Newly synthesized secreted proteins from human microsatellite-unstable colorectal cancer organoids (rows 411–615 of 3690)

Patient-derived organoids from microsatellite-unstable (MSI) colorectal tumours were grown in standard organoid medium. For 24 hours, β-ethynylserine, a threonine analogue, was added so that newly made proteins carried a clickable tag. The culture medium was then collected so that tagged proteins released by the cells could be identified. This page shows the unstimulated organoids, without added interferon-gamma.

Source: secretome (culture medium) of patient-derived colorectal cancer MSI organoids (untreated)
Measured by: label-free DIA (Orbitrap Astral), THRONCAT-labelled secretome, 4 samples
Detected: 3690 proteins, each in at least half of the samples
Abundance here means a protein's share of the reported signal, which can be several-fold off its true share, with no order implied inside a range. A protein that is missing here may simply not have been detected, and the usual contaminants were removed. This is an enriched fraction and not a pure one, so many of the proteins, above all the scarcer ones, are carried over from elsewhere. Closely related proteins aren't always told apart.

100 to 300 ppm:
ACLY (ATP-citrate synthase): annotated in: cytoplasm and cytosol; ACP3 (Prostatic acid phosphatase): annotated in: secreted and cell membrane; AK2 (Adenylate kinase 2, mitochondrial): annotated in: mitochondrion; ALCAM (CD166 antigen): annotated in: cell membrane and cell projection; ALDH2 (Aldehyde dehydrogenase, mitochondrial): annotated in: mitochondrion; ARRDC1 (Arrestin domain-containing protein 1): annotated in: cell membrane; B4GAT1 (Beta-1,4-glucuronyltransferase 1): annotated in: Golgi; CAP1 (Adenylyl cyclase-associated protein 1): annotated in: cell membrane; CAPN1 (Calpain-1 catalytic subunit): annotated in: cytoplasm and cell membrane; CAPZB (F-actin-capping protein subunit beta): annotated in: cytoplasm and cytoskeleton.
CCN2 (CCN family member 2): annotated in: secreted and extracellular space; CD59 (CD59 glycoprotein): annotated in: cell membrane and secreted; CDH11 (Cadherin-11): annotated in: cell membrane; CKB (Creatine kinase B-type): annotated in: cytoplasm and cytosol; CKMT1A (Creatine kinase U-type, mitochondrial): annotated in: mitochondrion; COL1A2 (Collagen alpha-2(I) chain): annotated in: secreted and extracellular space; CROCC (Rootletin): annotated in: cytoplasm and cytoskeleton; CST6 (Cystatin-M): annotated in: secreted; CTNNA1 (Catenin alpha-1): annotated in: cytoplasm and cytoskeleton; CTNNB1 (Catenin beta-1): annotated in: cytoplasm and nucleus.
CX3CL1 (Fractalkine): annotated in: cell membrane and secreted; CXCL10 (C-X-C motif chemokine 10): annotated in: secreted; DAPK1 (Death-associated protein kinase 1): annotated in: cytoplasm and cytoskeleton; DMKN (Dermokine): annotated in: secreted; DNAJC8 (DnaJ homolog subfamily C member 8): annotated in: nucleus; EFNB2 (Ephrin-B2): annotated in: cell membrane and cell junction; EIF1/EIF1B (Eukaryotic translation initiation factor 1): annotated in: cytoplasm; EIF6 (Eukaryotic translation initiation factor 6): annotated in: cytoplasm and nucleus; EXT1 (Exostosin-1): annotated in: Golgi and endoplasmic reticulum; FGFR4 (Fibroblast growth factor receptor 4): annotated in: cell membrane and endosome.
FSTL3 (Follistatin-related protein 3): annotated in: secreted and nucleus; FTH1 (Ferritin heavy chain): annotated in: cytoplasm and lysosome; GAL (Galanin peptides): annotated in: secreted; GLRX (Glutaredoxin-1): annotated in: cytoplasm; GPC1 (Glypican-1): annotated in: cell membrane and endosome; GRN (Progranulin): annotated in: secreted and lysosome; GSTO1 (Glutathione S-transferase omega-1): annotated in: cytoplasm and cytosol; HNRNPDL (Heterogeneous nuclear ribonucleoprotein D-like): annotated in: nucleus and cytoplasm; HS6ST1 (Heparan-sulfate 6-O-sulfotransferase 1): annotated in: membrane; IGFBP6 (Insulin-like growth factor-binding protein 6): annotated in: secreted.
ILF3 (Interleukin enhancer-binding factor 3): annotated in: nucleus and nucleolus; ITGB4 (Integrin beta-4): annotated in: cell membrane and cell junction; LSM3 (U6 snRNA-associated Sm-like protein LSm3): annotated in: nucleus; LTA4H (Leukotriene A-4 hydrolase): annotated in: cytoplasm; MAN2A1 (Alpha-mannosidase 2): annotated in: Golgi; MANBA (Beta-mannosidase): annotated in: lysosome; MMP14 (Matrix metalloproteinase-14): annotated in: cell membrane and melanosome; NECTIN1 (Nectin-1): annotated in: cell membrane and cell junction; NECTIN4 (Nectin-4): annotated in: cell membrane and cell junction; NUDT5 (ADP-sugar pyrophosphatase): annotated in: nucleus.
NUTF2 (Nuclear transport factor 2): annotated in: cytoplasm and cytosol; PCBP2 (Poly(rC)-binding protein 2): annotated in: nucleus and cytoplasm; PLXNB2 (Plexin-B2): annotated in: cell membrane; PMM2 (Phosphomannomutase 2): annotated in: cytoplasm; PNP (Purine nucleoside phosphorylase): annotated in: cytoplasm; PSAPL1 (Proactivator polypeptide-like 1): annotated in: secreted; PSAT1 (Phosphoserine aminotransferase); PSMA3 (Proteasome subunit alpha type-3): annotated in: cytoplasm and nucleus; PSMA4 (Proteasome subunit alpha type-4): annotated in: cytoplasm and nucleus; PSMB3 (Proteasome subunit beta type-3): annotated in: cytoplasm and nucleus.
RANBP1 (Ran-specific GTPase-activating protein); RBBP7/RBBP4 (Histone-binding protein RBBP7): annotated in: nucleus; RPL10A (Large ribosomal subunit protein uL1): annotated in: cytoplasm; RPL6 (Large ribosomal subunit protein eL6): annotated in: cytoplasm and cytosol; RPS12 (Small ribosomal subunit protein eS12): annotated in: cytoplasm and nucleus; RPS20 (Small ribosomal subunit protein uS10): annotated in: cytoplasm; RTN4 (Reticulon-4): annotated in: endoplasmic reticulum and cell membrane; SEMG1 (Semenogelin-1): annotated in: secreted; SERPINB5 (Serpin B5): annotated in: secreted and extracellular space; SFN (14-3-3 protein sigma): annotated in: cytoplasm and nucleus.
SORL1 (Sortilin-related receptor): annotated in: Golgi and endosome membrane; SRI (Sorcin): annotated in: cytoplasm and sarcoplasmic reticulum membrane; ST13 (Hsc70-interacting protein): annotated in: cytoplasm; TALDO1 (Transaldolase): annotated in: nucleus and cytoplasm; TNFRSF11B (Tumor necrosis factor receptor superfamily member 11B): annotated in: secreted; TNFRSF1A (Tumor necrosis factor receptor superfamily member 1A): annotated in: cell membrane and Golgi; TPT1 (Translationally-controlled tumor protein): annotated in: cytoplasm; TXNDC5 (Thioredoxin domain-containing protein 5): annotated in: endoplasmic reticulum; U2AF2 (Splicing factor U2AF 65 kDa subunit): annotated in: nucleus; UBE2D3/UBE2D2 (Ubiquitin-conjugating enzyme E2 D3): annotated in: cell membrane and endosome membrane.
UBE2N/UBE2NL (Ubiquitin-conjugating enzyme E2 N): annotated in: nucleus and cytoplasm; ULBP3 (UL16-binding protein 3): annotated in: cell membrane; VCP (Transitional endoplasmic reticulum ATPase): annotated in: cytoplasm and cytosol; WDR36 (WD repeat-containing protein 36): annotated in: nucleus and nucleolus; YWHAB (14-3-3 protein beta/alpha): annotated in: cytoplasm and melanosome; YWHAQ (14-3-3 protein theta): annotated in: cytoplasm; ZNF207 (BUB3-interacting and GLEBS motif-containing protein ZNF207): annotated in: nucleus and chromosome.

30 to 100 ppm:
ACAT2 (Acetyl-CoA acetyltransferase, cytosolic): annotated in: cytoplasm and cytosol; ACP1 (Low molecular weight phosphotyrosine protein phosphatase): annotated in: cytoplasm; ACTN1 (Alpha-actinin-1): annotated in: cytoplasm and cytoskeleton; AHNAK (Neuroblast differentiation-associated protein AHNAK): annotated in: nucleus; ALDH9A1 (4-trimethylaminobutyraldehyde dehydrogenase): annotated in: cytoplasm and cytosol; ANXA1 (Annexin A1): annotated in: nucleus and cytoplasm; APEH (Acylamino-acid-releasing enzyme): annotated in: cytoplasm; ARF3/ARF1 (ADP-ribosylation factor 3): annotated in: Golgi and cytoplasm; ATP5F1A (ATP synthase F(1) complex subunit alpha, mitochondrial): annotated in: mitochondrion and cell membrane; ATP5F1B (ATP synthase F(1) complex subunit beta, mitochondrial): annotated in: mitochondrion; B3GAT3 (Galactosylgalactosylxylosylprotein 3-beta-glucuronosyltransferase 3): annotated in: Golgi; BCAM (Basal cell adhesion molecule): annotated in: cell membrane; BMP7 (Bone morphogenetic protein 7): annotated in: secreted; C3 (Complement C3): annotated in: secreted and cell surface; CACYBP (Calcyclin-binding protein): annotated in: nucleus and cytoplasm; CBR1 (Carbonyl reductase [NADPH] 1): annotated in: cytoplasm; CBX3 (Chromobox protein homolog 3): annotated in: nucleus; CCT4 (T-complex protein 1 subunit delta): annotated in: cytoplasm and melanosome; CD58 (Lymphocyte function-associated antigen 3): annotated in: cell membrane; CDCP1 (CUB domain-containing protein 1): annotated in: cell membrane and secreted; CEACAM5 (Cell adhesion molecule CEACAM5): annotated in: cell membrane and apical cell membrane; CELSR2 (Cadherin EGF LAG seven-pass G-type receptor 2): annotated in: cell membrane; CLN5 (Bis(monoacylglycero)phosphate synthase CLN5): annotated in: lysosome and membrane; CPE (Carboxypeptidase E): annotated in: cytoplasmic vesicle and secretory vesicle; CRIM1 (Cysteine-rich motor neuron 1 protein): annotated in: secreted and cell membrane; CTBS (Di-N-acetylchitobiase): annotated in: lysosome; CTHRC1 (Collagen triple helix repeat-containing protein 1): annotated in: secreted and extracellular space; DBI (Acyl-CoA-binding protein): annotated in: endoplasmic reticulum and Golgi.
DCXR (L-xylulose reductase): annotated in: membrane; DDT/DDTL (D-dopachrome decarboxylase): annotated in: cytoplasm; DDX39B/DDX39A (Spliceosome RNA helicase DDX39B): annotated in: nucleus and cytoplasm; DKK4 (Dickkopf-related protein 4): annotated in: secreted; DMBT1 (Scavenger receptor cysteine-rich domain-containing protein DMBT1): annotated in: secreted; DNAJB11 (DnaJ homolog subfamily B member 11): annotated in: endoplasmic reticulum; EDF1 (Endothelial differentiation-related factor 1): annotated in: cytoplasm and nucleus; ELAVL1 (ELAV-like protein 1): annotated in: cytoplasm and nucleus; EPB41L2 (Band 4.1-like protein 2): annotated in: cytoplasm and cytoskeleton; ERP44 (Endoplasmic reticulum resident protein 44): annotated in: endoplasmic reticulum; EXT2 (Exostosin-2): annotated in: Golgi and endoplasmic reticulum; FABP1 (Fatty acid-binding protein, liver): annotated in: cytoplasm; FEN1 (Flap endonuclease 1): annotated in: nucleus and nucleolus; FGFRL1 (Fibroblast growth factor receptor-like 1): annotated in: membrane; FKBP3 (Peptidyl-prolyl cis-trans isomerase FKBP3): annotated in: nucleus; FLNA (Filamin-A): annotated in: cytoplasm and cell cortex; FLNB (Filamin-B): annotated in: cytoplasm and cell cortex; FN1 (Fibronectin): annotated in: secreted and extracellular space; FUBP1 (Far upstream element-binding protein 1): annotated in: nucleus; GALNT10 (Polypeptide N-acetylgalactosaminyltransferase 10): annotated in: Golgi; GALNT2 (Polypeptide N-acetylgalactosaminyltransferase 2): annotated in: Golgi and secreted; GOT1 (Aspartate aminotransferase, cytoplasmic): annotated in: cytoplasm; GSR (Glutathione reductase, mitochondrial): annotated in: mitochondrion and cytoplasm; H2AZ1/H2AZ2 (Histone H2A.Z): annotated in: nucleus and chromosome; HEPH (Hephaestin): annotated in: basolateral cell membrane; HINT1 (Adenosine 5'-monophosphoramidase HINT1): annotated in: cytoplasm and nucleus; HLA-E (HLA class I histocompatibility antigen, alpha chain E): annotated in: cell membrane and Golgi; HNRNPC/HNRNPCL3/HNRNPCL1/… (Heterogeneous nuclear ribonucleoproteins C1/C2): annotated in: nucleus.
HSPD1 (60 kDa heat shock protein, mitochondrial): annotated in: mitochondrion; ICAM1 (Intercellular adhesion molecule 1): annotated in: membrane; IDE (Insulin-degrading enzyme): annotated in: cytoplasm and cytosol; IDH1 (Isocitrate dehydrogenase [NADP] cytoplasmic): annotated in: cytoplasm and cytosol; IGFBP1 (Insulin-like growth factor-binding protein 1): annotated in: secreted; IL6ST (Interleukin-6 receptor subunit beta): annotated in: cell membrane and secreted; KLK5 (Kallikrein-5): annotated in: secreted; KPNB1 (Importin subunit beta-1): annotated in: cytoplasm and nucleus; LAMP1 (Lysosome-associated membrane glycoprotein 1): annotated in: lysosome and endosome membrane; LIPG (Endothelial lipase): annotated in: secreted; LMNB1 (Lamin-B1): annotated in: nucleus; MMP11 (Stromelysin-3): annotated in: secreted and extracellular space; MYL6 (Myosin light polypeptide 6); NACA (Nascent polypeptide-associated complex subunit alpha, muscle-specific form): annotated in: cytoplasm and nucleus; NASP (Nuclear autoantigenic sperm protein): annotated in: cytoplasm and nucleus; NPEPPS (Puromycin-sensitive aminopeptidase): annotated in: cytoplasm and cytosol; PABPC1/PABPC3 (Polyadenylate-binding protein 1): annotated in: cytoplasm and stress granule; PAICS (Bifunctional phosphoribosylaminoimidazole carboxylase/phosphoribosylaminoimidazole succinocarboxamide synthetase); PCDHGA10 (Protocadherin gamma-A10): annotated in: cell membrane; PCSK5 (Proprotein convertase subtilisin/kexin type 5): annotated in: secreted and endomembrane system; PDCD6IP (Programmed cell death 6-interacting protein): annotated in: cytoplasm and cytosol; PDGFA (Platelet-derived growth factor subunit A): annotated in: secreted; PDLIM1 (PDZ and LIM domain protein 1): annotated in: cytoplasm and cytoskeleton; PFDN4 (Prefoldin subunit 4): annotated in: nucleus and cytoplasm; PHGDH (D-3-phosphoglycerate dehydrogenase); PLD3 (5'-3' exonuclease PLD3): annotated in: endoplasmic reticulum and lysosome; PLEC (Plectin): annotated in: cytoplasm and cytoskeleton; PLEKHB2 (Pleckstrin homology domain-containing family B member 2): annotated in: recycling endosome membrane.
PRDX5 (Peroxiredoxin-5, mitochondrial): annotated in: mitochondrion and cytoplasm; PROS1 (Vitamin K-dependent protein S): annotated in: secreted; PRPF40A (Pre-mRNA-processing factor 40 homolog A): annotated in: nucleus; PSMB2 (Proteasome subunit beta type-2): annotated in: cytoplasm and nucleus; PSMB4 (Proteasome subunit beta type-4): annotated in: cytoplasm and nucleus; PSMB7 (Proteasome subunit beta type-7): annotated in: cytoplasm and nucleus; PTBP1 (Polypyrimidine tract-binding protein 1): annotated in: nucleus; PTGFRN (Prostaglandin F2 receptor negative regulator): annotated in: endoplasmic reticulum and Golgi; PTPRN2 (Receptor-type tyrosine-protein phosphatase N2): annotated in: cytoplasmic vesicle and secretory vesicle membrane; RACK1 (Small ribosomal subunit protein RACK1): annotated in: cell membrane and cytoplasm; RAD23B (UV excision repair protein RAD23 homolog B): annotated in: nucleus and cytoplasm; REN (Renin): annotated in: secreted and membrane; RPL12 (Large ribosomal subunit protein uL11): annotated in: cytoplasm; RPL27 (Large ribosomal subunit protein eL27): annotated in: cytoplasm and cytosol; RPN1 (Dolichyl-diphosphooligosaccharide--protein glycosyltransferase subunit 1): annotated in: endoplasmic reticulum and melanosome; RPS21 (Small ribosomal subunit protein eS21): annotated in: cytoplasm and cytosol; RRM2 (Ribonucleoside-diphosphate reductase subunit M2): annotated in: cytoplasm and nucleus; RTN4R (Reticulon-4 receptor): annotated in: cell membrane and membrane raft; S100A2 (Protein S100-A2); S100A6 (Protein S100-A6): annotated in: nucleus and cytoplasm; SDC1 (Syndecan-1): annotated in: membrane and secreted; SEC23IP (SEC23-interacting protein): annotated in: cytoplasmic vesicle and copii-coated vesicle membrane; SEMA3F (Semaphorin-3F): annotated in: secreted; SERPINF1 (Pigment epithelium-derived factor): annotated in: secreted and melanosome; SLC3A2 (Amino acid transporter heavy chain SLC3A2): annotated in: apical cell membrane and cell membrane; SPARC (SPARC): annotated in: secreted and extracellular space; SRSF1 (Serine/arginine-rich splicing factor 1): annotated in: cytoplasm and nucleus; STC2 (Stanniocalcin-2): annotated in: secreted.
TGFBR3 (Transforming growth factor beta receptor type 3): annotated in: cell membrane and secreted; THBS1 (Thrombospondin-1): annotated in: secreted and cell surface; TLN1 (Talin-1): annotated in: cell projection and ruffle membrane; TXNDC17 (Thioredoxin domain-containing protein 17): annotated in: cytoplasm; WARS1 (Tryptophan--tRNA ligase, cytoplasmic): annotated in: cytoplasm; WFDC2 (WAP four-disulfide core domain protein 2): annotated in: secreted.